Protein abundance in J774A.1 mouse macrophages infected with Mycobacterium smegmatis grown in minimal medium (rows 1–214 of 428)

J774A.1 mouse macrophages were infected with Mycobacterium smegmatis that had been grown in a minimal salts medium without an added carbon supplement such as cholesterol. Gentamicin was added after one hour to kill extracellular bacteria, and the cells were harvested 12 hours after infection. Only mouse proteins were searched.

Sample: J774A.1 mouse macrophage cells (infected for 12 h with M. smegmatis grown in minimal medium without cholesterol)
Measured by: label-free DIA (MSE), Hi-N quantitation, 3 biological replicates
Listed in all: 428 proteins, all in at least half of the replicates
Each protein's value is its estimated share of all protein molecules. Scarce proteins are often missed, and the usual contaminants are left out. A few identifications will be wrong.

Actin, cytoplasmic 1 (Actb/Actg1) [P60710]	12%
Histone H4 (H4c1) [P62806]	6.3%
Histone H2B type 1-F/J/L (H2bc7/H2bc3/H2bc12/…) [P10853]	2.2%
Histone H3.3C (H3-5/H3c1/H3c2/…) [P02301]	1.9%
Phosphoglycerate mutase 1 (Pgam1/Pgam2) [Q9DBJ1]	1.3%
Large ribosomal subunit protein eL27 (Rpl27) [P61358]	1.3%
Heat shock protein HSP 90-beta (Hsp90ab1) [P11499]	1.1%
Tubulin beta-5 chain (Tubb5) [P99024]	1.1%
Coronin-1A (Coro1a) [O89053]	1.1%
Glyceraldehyde-3-phosphate dehydrogenase (Gapdh) [P16858]	1%
Elongation factor 1-alpha 1 (Eef1a1) [P10126]	1%
Nucleolin (Ncl) [P09405]	0.83%
Peptidyl-prolyl cis-trans isomerase A (Ppia) [P17742]	0.75%
Small ribosomal subunit protein RACK1 (Rack1) [P68040]	0.66%
Histone H1.4 (H1-4) [P43274]	0.65%
Myosin-9 (Myh9) [Q8VDD5]	0.64%
Large ribosomal subunit protein uL4 (Rpl4) [Q9D8E6]	0.64%
L-lactate dehydrogenase A chain (Ldha) [P06151]	0.64%
26S proteasome non-ATPase regulatory subunit 1 (Psmd1) [Q3TXS7]	0.6%
Ras-related C3 botulinum toxin substrate 2 (Rac2/Rac1/Rac3) [Q05144]	0.59%
Plectin (Plec) [Q9QXS1]	0.58%
Small ribosomal subunit protein uS3 (Rps3) [P62908]	0.56%
Ubiquitin-ribosomal protein eS31 fusion protein (Rps27a/Ubb/Ubc/…) [P62983]	0.55%
Histone H1.3 (H1-3/H1-2/H1-6) [P43277]	0.54%
Large ribosomal subunit protein uL30 (Rpl7) [P14148]	0.52%
Large ribosomal subunit protein uL10 (Rplp0) [P14869]	0.52%
Large ribosomal subunit protein uL11 (Rpl12) [P35979]	0.51%
Large ribosomal subunit protein eL8 (Rpl7a) [P12970]	0.5%
Large ribosomal subunit protein eL31 (Rpl31) [P62900]	0.49%
Small ribosomal subunit protein uS5 (Rps2) [P25444]	0.48%
Small ribosomal subunit protein eS1 (Rps3a) [P97351]	0.48%
Vimentin (Vim/Des/Prph/…) [P20152]	0.47%
Clathrin heavy chain 1 (Cltc) [Q68FD5]	0.47%
Large ribosomal subunit protein uL16 (Rpl10) [Q6ZWV3]	0.46%
Elongation factor 2 (Eef2) [P58252]	0.46%
Macrophage scavenger receptor types I and II (Msr1) [P30204]	0.46%
Large ribosomal subunit protein uL3 (Rpl3) [P27659]	0.46%
Pyruvate kinase PKM (Pkm) [P52480]	0.46%
Small ribosomal subunit protein eS8 (Rps8) [P62242]	0.45%
Cofilin-1 (Cfl1/Cfl2) [P18760]	0.45%
Moesin (Msn) [P26041]	0.44%
Histone H1.5 (H1-5) [P43276]	0.44%
Small ribosomal subunit protein eS6 (Rps6) [P62754]	0.43%
Large ribosomal subunit protein eL36 (Rpl36) [P47964]	0.42%
Large ribosomal subunit protein eL19 (Rpl19) [P84099]	0.42%
Annexin A2 (Anxa2) [P07356]	0.42%
Large ribosomal subunit protein eL18 (Rpl18) [P35980]	0.41%
Myosin regulatory light chain 12B (Myl12b/Myl9) [Q3THE2]	0.4%
Actin-related protein 2/3 complex subunit 1B (Arpc1b) [Q9WV32]	0.39%
26S proteasome non-ATPase regulatory subunit 3 (Psmd3) [P14685]	0.39%
Heterogeneous nuclear ribonucleoprotein A1 (Hnrnpa1) [P49312]	0.38%
Large ribosomal subunit protein uL13 (Rpl13a) [P19253]	0.38%
Calreticulin (Calr) [P14211]	0.38%
Nucleophosmin (Npm1) [Q61937]	0.36%
Dynamin-2 (Dnm2/Dnm3) [P39054]	0.36%
Large ribosomal subunit protein eL30 (Rpl30) [P62889]	0.34%
Sodium/potassium-transporting ATPase subunit alpha-2 (Atp1a2) [Q6PIE5]	0.34%
Endoplasmic reticulum chaperone BiP (Hspa5) [P20029]	0.33%
Actin-related protein 3 (Actr3/Actr3b) [Q99JY9]	0.33%
Small ribosomal subunit protein uS15 (Rps13) [P62301]	0.33%
Small ribosomal subunit protein uS11 (Rps14) [P62264]	0.33%
Calnexin (Canx) [P35564]	0.33%
Endoplasmin (Hsp90b1) [P08113]	0.32%
Large ribosomal subunit protein eL13 (Rpl13) [P47963]	0.32%
Hsp90 co-chaperone Cdc37 (Cdc37) [Q61081]	0.32%
Large ribosomal subunit protein uL2 (Rpl8) [P62918]	0.32%
T-complex protein 1 subunit epsilon (Cct5) [P80316]	0.31%
Myosin-11 (Myh11) [O08638]	0.31%
Large ribosomal subunit protein eL22 (Rpl22) [P67984]	0.31%
Large ribosomal subunit protein eL20 (Rpl18a) [P62717]	0.3%
Large ribosomal subunit protein eL15 (Rpl15) [Q9CZM2]	0.3%
Myosin-10 (Myh10) [Q61879]	0.3%
Transketolase (Tkt) [P40142]	0.3%
Fatty acid synthase (Fasn) [P19096]	0.3%
Mitochondrial import receptor subunit TOM40 homolog (Tomm40) [Q9QYA2]	0.3%
Heterogeneous nuclear ribonucleoprotein L (Hnrnpl) [Q8R081]	0.3%
Small ribosomal subunit protein uS17 (Rps11) [P62281]	0.29%
Kalirin (Kalrn) [A2CG49]	0.29%
rRNA 2'-O-methyltransferase fibrillarin (Fbl/Fbll1) [P35550]	0.29%
Large ribosomal subunit protein eL14 (Rpl14) [Q9CR57]	0.29%
ATP synthase F(1) complex subunit alpha, mitochondrial (Atp5f1a) [Q03265]	0.29%
Heat shock cognate 71 kDa protein (Hspa8) [P63017]	0.28%
Small ribosomal subunit protein uS4 (Rps9) [Q6ZWN5]	0.28%
Histone-lysine N-methyltransferase EHMT1 (Ehmt1) [Q5DW34]	0.28%
Large ribosomal subunit protein P2 (Rplp2) [P99027]	0.28%
Large ribosomal subunit protein uL14 (Rpl23) [P62830]	0.27%
Probable ATP-dependent RNA helicase DDX5 (Ddx5) [Q61656]	0.27%
Protein disulfide-isomerase A3 (Pdia3) [P27773]	0.27%
Cytochrome b-c1 complex subunit 1, mitochondrial (Uqcrc1) [Q9CZ13]	0.27%
IgE-binding protein (Iap) [P03975]	0.27%
Prohibitin 1 (Phb1) [P67778]	0.27%
ATP synthase F(1) complex catalytic subunit beta, mitochondrial (Atp5f1b) [P56480]	0.26%
Chloride intracellular channel protein 1 (Clic1) [Q9Z1Q5]	0.26%
Aspartate aminotransferase, mitochondrial (Got2) [P05202]	0.25%
Multifunctional protein CAD (Cad) [B2RQC6]	0.25%
Large ribosomal subunit protein uL18 (Rpl5) [P47962]	0.25%
Large ribosomal subunit protein uL22 (Rpl17) [Q9CPR4]	0.25%
Histone-binding protein RBBP7 (Rbbp7) [Q60973]	0.25%
DNA replication licensing factor MCM5 (Mcm5) [P49718]	0.25%
Bifunctional glutamate/proline--tRNA ligase (Eprs1) [Q8CGC7]	0.25%
Solute carrier family 25 member 3 (Slc25a3) [Q8VEM8]	0.25%
ATP synthase peripheral stalk subunit d, mitochondrial (Atp5pd) [Q9DCX2]	0.25%
Y-box-binding protein 1 (Ybx1/Ybx2) [P62960]	0.25%
Cytochrome b5 type B (Cyb5b) [Q9CQX2]	0.25%
Large ribosomal subunit protein eL33 (Rpl35a) [O55142]	0.24%
Non-selective voltage-gated ion channel VDAC1 (Vdac1) [Q60932]	0.24%
Large ribosomal subunit protein uL23 (Rpl23a) [P62751]	0.24%
Phosphoglycerate kinase 1 (Pgk1) [P09411]	0.24%
Interferon-induced transmembrane protein 3 (Ifitm3) [Q9CQW9]	0.23%
Prohibitin-2 (Phb2) [O35129]	0.23%
Small ribosomal subunit protein eS17 (Rps17) [P63276]	0.23%
Filamin-A (Flna) [Q8BTM8]	0.23%
Proliferation-associated protein 2G4 (Pa2g4) [P50580]	0.22%
Heat shock protein HSP 90-alpha (Hsp90aa1) [P07901]	0.22%
Coatomer subunit beta' (Copb2) [O55029]	0.22%
Cation-dependent mannose-6-phosphate receptor (M6pr) [P24668]	0.22%
WD repeat-containing protein 1 (Wdr1) [O88342]	0.22%
Lamin-B1 (Lmnb1) [P14733]	0.21%
Serine/arginine-rich splicing factor 2 (Srsf2) [Q62093]	0.21%
ATP synthase peripheral stalk subunit b, mitochondrial (Atp5pb) [Q9CQQ7]	0.21%
Non-selective voltage-gated ion channel VDAC2 (Vdac2) [Q60930]	0.21%
Prelamin-A/C (Lmna) [P48678]	0.21%
ADP/ATP translocase 2 (Slc25a5/Slc25a31) [P51881]	0.21%
Sodium/potassium-transporting ATPase subunit alpha-1 (Atp1a1) [Q8VDN2]	0.21%
Small ribosomal subunit protein eS26 (Rps26) [P62855]	0.21%
ATP synthase peripheral stalk subunit F6, mitochondrial (Atp5pf) [P97450]	0.21%
Tubulin beta-6 chain (Tubb6) [Q922F4]	0.21%
Large ribosomal subunit protein uL1 (Rpl10a) [P53026]	0.21%
Peroxiredoxin-1 (Prdx1) [P35700]	0.2%
Myosin light polypeptide 6 (Myl6/Myl6b) [Q60605]	0.2%
Transcription factor SOX-18 (Sox18) [P43680]	0.2%
60 kDa heat shock protein, mitochondrial (Hspd1) [P63038]	0.19%
Cytochrome b-c1 complex subunit 2, mitochondrial (Uqcrc2) [Q9DB77]	0.19%
Cathepsin D (Ctsd) [P18242]	0.19%
Cytochrome b5 (Cyb5a) [P56395]	0.19%
Centriolin (Cntrl) [A2AL36]	0.19%
ATP-dependent RNA helicase DDX3X (Ddx3x/D1Pas1/Ddx3y) [Q62167]	0.19%
Small ribosomal subunit protein eS27 (Rps27/Rps27l) [Q6ZWU9]	0.19%
Rho-related GTP-binding protein RhoG (Rhog/Rhoq/Rhoj) [P84096]	0.19%
ATP-dependent RNA helicase A (Dhx9) [O70133]	0.19%
Dolichyl-diphosphooligosaccharide--protein glycosyltransferase subunit 1 (Rpn1) [Q91YQ5]	0.19%
DNA (cytosine-5)-methyltransferase 1 (Dnmt1) [P13864]	0.19%
Tubulin alpha-4A chain (Tuba4a/Tuba8) [P68368]	0.19%
Adenine phosphoribosyltransferase (Aprt) [P08030]	0.18%
Eukaryotic translation initiation factor 2 subunit 1 (Eif2s1) [Q6ZWX6]	0.18%
Chloride intracellular channel protein 4 (Clic4) [Q9QYB1]	0.18%
Transitional endoplasmic reticulum ATPase (Vcp) [Q01853]	0.18%
Eukaryotic translation initiation factor 2 subunit 3, X-linked (Eif2s3x) [Q9Z0N1]	0.18%
Heterogeneous nuclear ribonucleoprotein H (Hnrnph1/Hnrnph2) [O35737]	0.17%
Serine/arginine-rich splicing factor 1 (Srsf1) [Q6PDM2]	0.17%
Sarcoplasmic/endoplasmic reticulum calcium ATPase 2 (Atp2a2) [O55143]	0.17%
Aldo-keto reductase family 1 member A1 (Akr1a1) [Q9JII6]	0.17%
Eukaryotic initiation factor 4A-I (Eif4a1) [P60843]	0.17%
Alpha-actinin-4 (Actn4) [P57780]	0.17%
Plastin-2 (Lcp1) [Q61233]	0.17%
Actin-related protein 2 (Actr2) [P61161]	0.17%
Small ribosomal subunit protein uS19 (Rps15) [P62843]	0.17%
Small ribosomal subunit protein uS10 (Rps20) [P60867]	0.17%
14-3-3 protein zeta/delta (Ywhaz) [P63101]	0.17%
26S proteasome regulatory subunit 7 (Psmc2) [P46471]	0.16%
Myosin-7B (Myh7b) [A2AQP0]	0.16%
Transmembrane emp24 domain-containing protein 9 (Tmed9/Tmed4) [Q99KF1]	0.16%
Lamina-associated polypeptide 2, isoforms beta/delta/epsilon/gamma (Tmpo) [Q61029]	0.16%
Ligand-dependent nuclear receptor corepressor-like protein (Lcorl) [Q3U285]	0.16%
Nucleosome assembly protein 1-like 1 (Nap1l1) [P28656]	0.16%
TNFAIP3-interacting protein 1 (Tnip1) [Q9WUU8]	0.16%
G-protein coupled receptor 84 (Gpr84) [Q8CIM5]	0.16%
26S proteasome regulatory subunit 8 (Psmc5) [P62196]	0.16%
Cytochrome c1, heme protein, mitochondrial (Cyc1) [Q9D0M3]	0.15%
Heterogeneous nuclear ribonucleoproteins A2/B1 (Hnrnpa2b1) [O88569]	0.15%
Eukaryotic translation initiation factor 3 subunit L (Eif3l) [Q8QZY1]	0.15%
Guanine nucleotide-binding protein G(i) subunit alpha-2 (Gnai2) [P08752]	0.15%
Annexin A5 (Anxa5) [P48036]	0.15%
Beta-actin-like protein 2 (Actbl2) [Q8BFZ3]	0.15%
Citrate synthase, mitochondrial (Cs) [Q9CZU6]	0.15%
Large ribosomal subunit protein eL34 (Rpl34) [Q9D1R9]	0.15%
Protein RCC2 (Rcc2) [Q8BK67]	0.15%
Nascent polypeptide-associated complex subunit alpha, muscle-specific form (Naca) [P70670]	0.15%
Heterogeneous nuclear ribonucleoprotein M (Hnrnpm) [Q9D0E1]	0.15%
Annexin A4 (Anxa4) [P97429]	0.15%
High mobility group protein B2 (Hmgb2) [P30681]	0.15%
DNA replication licensing factor MCM2 (Mcm2) [P97310]	0.14%
Ribonuclease inhibitor (Rnh1) [Q91VI7]	0.14%
Signal peptidase complex subunit 2 (Spcs2) [Q9CYN2]	0.14%
Mitochondrial import inner membrane translocase subunit TIM50 (Timm50) [Q9D880]	0.14%
Eukaryotic translation initiation factor 3 subunit A (Eif3a) [P23116]	0.14%
Heterogeneous nuclear ribonucleoprotein A/B (Hnrnpab) [Q99020]	0.14%
Ras-related protein Rab-1B (Rab1b/Rab1a) [Q9D1G1]	0.14%
T-complex protein 1 subunit delta (Cct4) [P80315]	0.14%
Glutamate dehydrogenase 1, mitochondrial (Glud1) [P26443]	0.14%
T-complex protein 1 subunit gamma (Cct3) [P80318]	0.14%
Large ribosomal subunit protein uL6 (Rpl9) [P51410]	0.14%
6-phosphogluconate dehydrogenase, decarboxylating (Pgd) [Q9DCD0]	0.14%
T-complex protein 1 subunit alpha (Tcp1) [P11983]	0.13%
GTP-binding nuclear protein Ran (Ran/Rasl2-9) [P62827]	0.13%
Heterogeneous nuclear ribonucleoprotein D0 (Hnrnpd/Hnrnpdl) [Q60668]	0.13%
Large ribosomal subunit protein uL15 (Rpl27a) [P14115]	0.13%
Glutamate--cysteine ligase regulatory subunit (Gclm) [O09172]	0.13%
Sequestosome-1 (Sqstm1) [Q64337]	0.13%
V-type proton ATPase subunit B, brain isoform (Atp6v1b2/Atp6v1b1) [P62814]	0.13%
Large ribosomal subunit protein eL32 (Rpl32) [P62911]	0.13%
Protein disulfide-isomerase (P4hb) [P09103]	0.13%
Heterogeneous nuclear ribonucleoprotein A3 (Hnrnpa3) [Q8BG05]	0.13%
Stress-70 protein, mitochondrial (Hspa9) [P38647]	0.13%
Carbohydrate sulfotransferase 14 (Chst14) [Q80V53]	0.13%
Macrophage-capping protein (Capg) [P24452]	0.12%
Sarcoplasmic/endoplasmic reticulum calcium ATPase 1 (Atp2a1) [Q8R429]	0.12%
ATP-dependent RNA helicase DHX15 (Dhx15) [O35286]	0.12%
DnaJ homolog subfamily A member 2 (Dnaja2) [Q9QYJ0]	0.12%
Serine/arginine-rich splicing factor 3 (Srsf3) [P84104]	0.12%
Heterogeneous nuclear ribonucleoprotein U (Hnrnpu) [Q8VEK3]	0.12%
Alcohol dehydrogenase class-3 (Adh5) [P28474]	0.12%
Coatomer subunit alpha (Copa) [Q8CIE6]	0.12%
Mitotic checkpoint protein BUB3 (Bub3) [Q9WVA3]	0.12%

Actin, histones, glycolytic enzymes and ribosomal proteins dominate the list. The macrophage scavenger receptor and coronin-1A reflect the phagocytic identity of the cells.